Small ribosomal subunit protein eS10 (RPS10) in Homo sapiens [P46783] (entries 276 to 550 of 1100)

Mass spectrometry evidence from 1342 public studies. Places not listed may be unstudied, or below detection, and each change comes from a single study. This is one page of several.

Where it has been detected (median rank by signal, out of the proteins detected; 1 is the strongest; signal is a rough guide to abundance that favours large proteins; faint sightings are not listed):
KM12L4a cells	no. 380 of 5600 (1 study)
Burkitt lymphoma tumor	no. 350 of 4900 (1 study)
U937 cells	no. 370 of 5400 (6 studies, 210 to 920)
Flp-In T-REx 293 cells	no. 460 of 8300 (1 study)
organotypic epidermis	no. 420 of 6700 (1 study)
THP-1 cells (Homo sapiens with Mycobacterium marinum)	no. 280 of 3100 (1 study)
myoblasts (Homo sapiens with Zika virus)	no. 290 of 3300 (1 study)
Huh7 cells (Homo sapiens with Severe acute respiratory syndrome coronavirus 2)	no. 390 of 5900 (2 studies, 370 to 420)
AsPC-1 cells	no. 370 of 5300 (2 studies, 300 to 450)
Ewing sarcoma cells	no. 440 of 7300 (1 study)
MOLM-13 cells	no. 390 of 5800 (3 studies, 380 to 1300)
H441 cells	no. 450 of 7600 (3 studies, 220 to 910)
alveolar type 2 epithelial cells	no. 260 of 2600 (1 study)
breast tumor	no. 330 of 4100 (7 studies, 95 to 910)
liver microtissues	no. 190 of 1300 (1 study)
Caco-2 cells	no. 350 of 4500 (5 studies, 200 to 510)
pericytes	no. 420 of 6500 (1 study)
iPSC-derived neuronal cells	no. 460 of 7600 (1 study)
astrocytes (Homo sapiens with Human immunodeficiency virus 1 with Severe acute respiratory syndrome coronavirus 2)	no. 390 of 5600 (1 study)
LX-2 cells	no. 450 of 7300 (2 studies, 360 to 550)
bone marrow stromal cells	no. 280 of 2800 (2 studies, 260 to 300)
HL-60 cells	no. 400 of 5500 (4 studies, 150 to 4000)
22Rv1 cells	no. 380 of 4900 (7 studies, 110 to 980)
MM.1S cells	no. 410 of 5600 (8 studies, middle half 160 to 810)
THP-1 cells	no. 380 of 4800 (17 studies, middle half 230 to 500)
UM-UC-3 cells	no. 350 of 4100 (2 studies, 170 to 530)
mesenchymal stem cells	no. 430 of 6300 (3 studies, 360 to 1100)
OCI-AML5 cells	no. 420 of 5900 (1 study)
HPAF-II cells	no. 380 of 4900 (1 study)
RERF-LC-KJ cells	no. 310 of 3300 (1 study)
Capan-2 cells	no. 380 of 4900 (1 study)
WM239A cells	no. 460 of 7200 (1 study)
brainstem organoids	no. 300 of 3000 (1 study)
myoblasts	no. 280 of 2700 (2 studies, 270 to 300)
SK-N-BE(2) cells	no. 450 of 6600 (2 studies, 390 to 510)
HGEK-16 gingival keratinocytes	no. 310 of 3100 (1 study)
articular cartilage	no. 340 of 3800 (2 studies, 220 to 470)
HD-MB03 cells	no. 370 of 4300 (2 studies, 110 to 620)
H1299 cells	no. 480 of 7300 (3 studies, 100 to 490)
melanoma	no. 480 of 7300 (3 studies, 300 to 880)
CuFi-5 cells	no. 340 of 3700 (1 study)
ARPE-19 cells	no. 460 of 6600 (2 studies, 280 to 630)
neuroblastoma cells	no. 220 of 1600 (3 studies, 86 to 620)
SeAx cells	no. 330 of 3500 (1 study)
MDA-MB-231 cells	no. 390 of 4800 (32 studies, middle half 240 to 520)
AML cells	no. 430 of 5800 (4 studies, 88 to 560)
HSC-6 cells	no. 320 of 3200 (1 study)
prostate tumor xenograft	no. 220 of 1500 (1 study)
MDA-MB-436 cells	no. 230 of 1600 (1 study)
LGG275 astrocytoma cells	no. 420 of 5300 (1 study)
astrocytes (Homo sapiens with Severe acute respiratory syndrome coronavirus 2)	no. 430 of 5600 (1 study)
retina	no. 370 of 4100 (2 studies, 250 to 490)
Hs 578T cells	no. 430 of 5600 (2 studies, 430 to 440)
NALM-6 cells	no. 520 of 8100 (1 study)
U2OS cells	no. 470 of 6600 (11 studies, middle half 330 to 660)
1321N1 cells	no. 610 of 11000 (1 study)
T24 cells	no. 390 of 4400 (4 studies, 100 to 740)
WM-266-4 cells	no. 290 of 2500 (1 study)
CD34+ hematopoietic stem/progenitor cells	no. 490 of 7000 (1 study)
activated CD4+ T cells	no. 350 of 3400 (1 study)
LP-1 cells	no. 530 of 8100 (1 study)
peripheral blood leukemia cells	no. 440 of 5600 (2 studies, 400 to 480)
pelvis	no. 440 of 5400 (1 study)
SK-BR-3 cells	no. 450 of 5700 (2 studies, 140 to 760)
DKFZ-BT40 cells	no. 450 of 5600 (1 study)
iPSC-derived midbrain dopaminergic neurons	no. 490 of 6800 (2 studies, 400 to 590)
OCI cells	no. 320 of 2900 (1 study)
NCI-H292 cells	no. 270 of 2000 (1 study)
epidermal keratinocytes	no. 330 of 2900 (3 studies, 130 to 1000)
HEK293T cells (Homo sapiens with Human immunodeficiency virus 2)	no. 170 of 820 (1 study)
HFF-1 cells (Homo sapiens with Human betaherpesvirus 5)	no. 430 of 5100 (1 study)
RT-112 cells	no. 310 of 2600 (2 studies, 38 to 580)
differentiated SH-SY5Y cells	no. 220 of 1300 (1 study)
H226 cells	no. 340 of 3100 (1 study)
PSN1 cells	no. 580 of 8900 (1 study)
OPM-2 cells	no. 560 of 8100 (1 study)
iPSC-derived astrocytes	no. 510 of 6800 (4 studies, 320 to 610)
CHLA-266 cells	no. 320 of 2700 (1 study)
triple-negative breast cancer cells	no. 300 of 2300 (1 study)
SK-N-BE(2) cells (Homo sapiens with Human alphaherpesvirus 3)	no. 470 of 5600 (1 study)
Caco-2 cells (Homo sapiens with Severe acute respiratory syndrome coronavirus 2)	no. 440 of 5100 (4 studies, 270 to 820)
LNCaP cells	no. 400 of 4000 (7 studies, 53 to 1200)
primary hepatocytes	no. 440 of 4900 (3 studies, 320 to 500)
outer foreskin	no. 150 of 600 (1 study)
LM2 cells	no. 540 of 7400 (1 study)
SK-N-SH cells (Homo sapiens with Severe acute respiratory syndrome coronavirus 2)	no. 430 of 4600 (1 study)
keratinocytes	no. 400 of 4100 (4 studies, 100 to 760)
iPSC-derived cardioids	no. 430 of 4600 (1 study)
cartilage chondrocytes	no. 350 of 3100 (1 study)
circulating osteoprogenitor cells	no. 340 of 2900 (1 study)
HCC827 cells	no. 430 of 4500 (2 studies, 340 to 520)
anterior lens capsule	no. 470 of 5500 (1 study)
OE33 cells	no. 440 of 4600 (2 studies, 280 to 590)
MEL202 R625G-DEG cells	no. 580 of 7900 (1 study)
luminal progenitor cells	no. 500 of 5800 (1 study)
U251 cells	no. 480 of 5400 (3 studies, 180 to 510)
U-87 MG cells	no. 560 of 7400 (3 studies, 160 to 1300)
chorionic villus	no. 170 of 680 (1 study)
Huh7 cells (Homo sapiens with Zika virus)	no. 280 of 1800 (1 study)
HGEK-16 gingival keratinocytes (Homo sapiens with Aggregatibacter actinomycetemcomitans)	no. 380 of 3300 (1 study)
lung adenocarcinoma cells	no. 500 of 5600 (3 studies, 320 to 590)
hepatic stellate cells	no. 530 of 6400 (1 study)
BxPC-3 cells	no. 380 of 3400 (2 studies)
spleen	no. 380 of 3200 (1 study)
nasal epithelium ALI culture (Homo sapiens with Severe acute respiratory syndrome coronavirus 2)	no. 440 of 4300 (1 study)
VM-Cub-1 cells	no. 330 of 2400 (1 study)
CD8+ CAR-T cells	no. 530 of 6400 (1 study)
adrenal gland	no. 530 of 6300 (3 studies, 290 to 680)
pancreatic islets	no. 460 of 4700 (3 studies, 400 to 1300)
embryonic stem cells	no. 480 of 5100 (5 studies, 160 to 850)
carotid artery	no. 320 of 2200 (1 study)
cancer cell lines	no. 560 of 6900 (2 studies, 250 to 880)
inner foreskin	no. 160 of 580 (1 study)
cortical neurons	no. 320 of 2200 (1 study)
ovarian tumor	no. 620 of 8100 (2 studies, 200 to 1000)
Panc 10.05 cells	no. 510 of 5500 (1 study)
nasal epithelium ALI culture	no. 450 of 4300 (1 study)
SNU-475 cells	no. 220 of 1000 (1 study)
frontal lobe	no. 380 of 3000 (1 study)
ES-2 cells	no. 480 of 4800 (1 study)
SK-N-SH cells (Homo sapiens with West Nile virus)	no. 390 of 3200 (1 study)
WPMY-1 cells	no. 390 of 3100 (1 study)
bile duct	no. 480 of 4600 (1 study)
brain organoids (Homo sapiens with Oropouche virus)	no. 510 of 5200 (1 study)
naive T cells	no. 520 of 5400 (1 study)
BT12 cells	no. 340 of 2400 (1 study)
iPSC-derived macrophages	no. 520 of 5300 (3 studies, 440 to 1500)
prostate cancer organoids	no. 600 of 7100 (1 study)
SKOV3-IP1 cells	no. 570 of 6300 (1 study)
transplanted colon organoids	no. 490 of 4700 (1 study)
CD4+CCR6+ T cells	no. 510 of 5000 (1 study)
SK-N-SH cells	no. 420 of 3300 (1 study)
cultured breast cell line	no. 600 of 6900 (1 study)
buccal epithelial cells	no. 150 of 440 (1 study)
craniopharyngioma	no. 440 of 3600 (1 study)
Huh7 cells (Homo sapiens with Dengue virus)	no. 310 of 1800 (1 study)
PC-3 cells	no. 580 of 6400 (7 studies, 110 to 1800)
peripheral blood AML blasts	no. 540 of 5500 (1 study)
Huh1 cells	no. 560 of 5900 (2 studies, 120 to 1000)
Panc-1 cells	no. 580 of 6200 (6 studies, 63 to 810)
colorectal tumor	no. 500 of 4700 (4 studies, 150 to 920)
induced hepatocytes	no. 560 of 5900 (1 study)
B cells	no. 400 of 2900 (3 studies, 96 to 730)
gingiva	no. 280 of 1400 (1 study)
jejunal mucosa	no. 600 of 6400 (1 study)
RD cells (Homo sapiens with Enterovirus A71)	no. 380 of 2600 (1 study)
colon organoids	no. 430 of 3300 (3 studies, 180 to 950)
myotubes	no. 380 of 2500 (3 studies, 340 to 380)
Ewing sarcoma xenograft tumors (Homo sapiens with Mus musculus)	no. 560 of 5600 (1 study)
DKFZ-BT66 cells	no. 570 of 5700 (1 study)
KMS-34 cells	no. 520 of 4700 (1 study)
ovarian clear cell carcinoma cells	no. 590 of 6100 (1 study)
intestine	no. 390 of 2600 (1 study)
induced regulatory T cells	no. 450 of 3500 (1 study)
A673 cells	no. 590 of 5900 (2 studies, 540 to 640)
NCH82 cells	no. 390 of 2600 (1 study)
SK-N-SH cells (Homo sapiens with Japanese encephalitis virus)	no. 430 of 3200 (1 study)
lentoid bodies	no. 720 of 8700 (1 study)
astrocytes	no. 480 of 4000 (3 studies, 390 to 600)
cardiac microtissue	no. 440 of 3300 (1 study)
NIH:OVCAR-3 cells	no. 540 of 4900 (1 study)
HCT-15 cells	no. 600 of 5900 (2 studies, 240 to 960)
intermediate monocytes	no. 500 of 4100 (1 study)
cerebral organoids	no. 590 of 5700 (8 studies, middle half 260 to 780)
hTERT-BJ-5ta fibroblasts	no. 380 of 2300 (1 study)
foreskin fibroblasts	no. 430 of 3000 (3 studies, 160 to 690)
skin fibroblasts	no. 520 of 4400 (7 studies, 81 to 980)
HLE-B3 cells	no. 540 of 4600 (1 study)
bone marrow mesenchymal stromal cells	no. 550 of 4800 (2 studies, 380 to 730)
vertebra	no. 600 of 5700 (1 study)
NCI-H1975 cells	no. 590 of 5500 (2 studies, 200 to 980)
low-grade serous ovarian carcinoma cell lines	no. 590 of 5500 (1 study)
trigeminal ganglion	no. 380 of 2300 (1 study)
liver	no. 560 of 4700 (16 studies, middle half 370 to 880)
high-grade glioma	no. 480 of 3500 (2 studies, 150 to 810)
HepaRG cells	no. 380 of 2200 (3 studies, 290 to 480)
HMC3 cells	no. 740 of 8100 (2 studies, 390 to 1100)
iPSC-derived microglia	no. 570 of 4800 (4 studies, 390 to 680)
PEO1 cells	no. 660 of 6300 (1 study)
medulloblastoma	no. 730 of 7700 (2 studies, 410 to 1000)
KBM-7 cells	no. 720 of 7500 (1 study)
OSU-CLL cells	no. 240 of 840 (1 study)
iPS cells	no. 490 of 3400 (5 studies, 61 to 890)
cardiac organoids	no. 600 of 5000 (2 studies, 340 to 850)
lung airway cells	no. 330 of 1500 (1 study)
distal colon	no. 340 of 1600 (1 study)
A431/CCKBR cells	no. 510 of 3500 (1 study)
neuroepithelial stem cells	no. 490 of 3200 (1 study)
ERα-CALUX cells	no. 590 of 4700 (1 study)
786-O cells	no. 280 of 1100 (2 studies, 260 to 310)
iPSC-derived neural cells	no. 790 of 8300 (1 study)
naive B cells	no. 500 of 3300 (2 studies, 350 to 650)
OCI-AML2 cells	no. 630 of 5200 (2 studies, 240 to 1000)
NCI-H929 cells	no. 810 of 8500 (1 study)
IGROV1 cells	no. 630 of 5200 (1 study)
lymphoblastoid cells	no. 530 of 3600 (2 studies, 500 to 560)
maternal-fetal contact region	no. 300 of 1200 (1 study)
nasal mucosa	no. 550 of 4000 (1 study)
coronary artery smooth muscle cells	no. 530 of 3600 (2 studies, 420 to 630)
breast	no. 550 of 3900 (4 studies, 460 to 5000)
bone marrow mesenchymal stem cells	no. 560 of 4000 (3 studies, 100 to 4200)
pancreatic stellate cells	no. 450 of 2600 (2 studies, 420 to 490)
differentiated neural progenitor cells	no. 680 of 5900 (1 study)
JJN-3 cells	no. 820 of 8400 (1 study)
N/TERT keratinocytes	no. 610 of 4700 (1 study)
2102Ep cells	no. 510 of 3200 (1 study)
jejunal enterocytes	no. 700 of 6200 (1 study)
NCI-H1568 cells	no. 760 of 7200 (1 study)
AC16 cells (Homo sapiens with Severe acute respiratory syndrome coronavirus 2)	no. 600 of 4400 (1 study)
proximal colon	no. 360 of 1600 (1 study)
1411H cells	no. 420 of 2100 (1 study)
gingival fibroblasts (Homo sapiens with Human alphaherpesvirus 1)	no. 660 of 5200 (1 study)
myocardium	no. 490 of 2800 (1 study)
temporal cortex	no. 670 of 5300 (1 study)
embryo	no. 320 of 1200 (1 study)
enteroids	no. 730 of 6300 (1 study)
monocyte-derived macrophages	no. 660 of 5000 (8 studies, middle half 500 to 770)
Huh7 cells (Homo sapiens with Poliovirus)	no. 390 of 1800 (1 study)
Calu-3 cells	no. 800 of 7400 (1 study)
sensorimotor cortex	no. 540 of 3200 (1 study)
C-33 A cells	no. 350 of 1400 (1 study)
choroid plexus organoids	no. 750 of 6300 (1 study)
SW480 and SW620 cells	no. 580 of 3700 (1 study)
MDA-MB-231-LM2 cells	no. 710 of 5600 (1 study)
ileal surface epithelium	no. 310 of 1100 (1 study)
prostate	no. 480 of 2500 (3 studies, 170 to 1400)
amniotic fluid cells	no. 500 of 2700 (1 study)
brown adipocytes	no. 530 of 3100 (1 study)
iPSC-derived midbrain progenitor cells	no. 790 of 6700 (1 study)
bladder cancer cell lines	no. 680 of 4900 (1 study)
LS1034 cells	no. 860 of 7900 (1 study)
SW1990 cells	no. 830 of 7000 (1 study)
placenta barrier model	no. 840 of 7000 (1 study)
CD4+ CAR-T cells	no. 720 of 5100 (1 study)
HEK293T cells (Homo sapiens with Human immunodeficiency virus 1)	no. 280 of 800 (1 study)
middle temporal gyrus	no. 580 of 3200 (1 study)
ABC-1 cells	no. 580 of 3300 (1 study)
HFFF-TERT fibroblasts (Homo sapiens with human cytomegalovirus)	no. 770 of 5800 (1 study)
MO3.13 cells	no. 450 of 2000 (3 studies, 270 to 1000)
monocyte-derived mature dendritic cells (Homo sapiens with Human alphaherpesvirus 1)	no. 630 of 3900 (1 study)
LNCaP-abl cells	no. 440 of 1900 (1 study)
MNT-1 cells	no. 770 of 5800 (2 studies, 220 to 1300)
PANC-1 and stellate cell co-culture	no. 480 of 2200 (1 study)
OVSAHO cells	no. 720 of 5000 (1 study)
monocyte-derived mature dendritic cells	no. 640 of 3900 (1 study)
lung tumor	no. 710 of 4700 (5 studies, 240 to 1500)
WM989-A6-G3 cells	no. 170 of 280 (1 study)
ovarian carcinoma	no. 690 of 4400 (1 study)
mature monocyte-derived dendritic cells	no. 640 of 3800 (1 study)
hepatocytes	no. 700 of 4500 (5 studies, 530 to 1100)
MSTO-211H spheroids	no. 200 of 360 (1 study)
BPH1 cells	no. 420 of 1600 (1 study)
monocyte-derived mature dendritic cells (Homo sapiens with Human alphaherpesvirus 2)	no. 660 of 3900 (1 study)
mature monocyte-derived dendritic cells (Homo sapiens with human herpesvirus 2)	no. 650 of 3800 (1 study)
medulla oblongata	no. 570 of 2900 (1 study)
intrahepatic cholangiocarcinoma cell lines	no. 550 of 2700 (1 study)
SW1463 cells	no. 990 of 8600 (1 study)
interventricular septum	no. 790 of 5400 (1 study)
stem cell-derived cerebral organoids	no. 800 of 5600 (1 study)
SK-OV-3 cells	no. 750 of 4800 (3 studies, 190 to 1700)
meninges	no. 600 of 3100 (1 study)
hepatocyte-like cells	no. 620 of 3300 (1 study)
OCI-AML3 cells	no. 780 of 5200 (2 studies, 350 to 1200)
aortic smooth muscle cells	no. 790 of 5300 (1 study)
mature monocyte-derived dendritic cells (Homo sapiens with human herpesvirus 1)	no. 670 of 3800 (1 study)
MM6 cells	no. 850 of 5900 (1 study)
glioblastoma tumor	no. 620 of 3100 (1 study)
HUVEC-CS cells	no. 850 of 5900 (1 study)
HCCLM3 cells	no. 840 of 5800 (1 study)
internal thoracic artery endothelial cells	no. 610 of 3000 (1 study)
hepatocyte spheroids	no. 670 of 3700 (1 study)
HEL92.1.7 cells	no. 850 of 5800 (1 study)
CD8+ T cells	no. 560 of 2500 (2 studies, 240 to 870)
SNU-387 cells	no. 890 of 6300 (2 studies, 150 to 1600)
ascending colon	no. 530 of 2300 (1 study)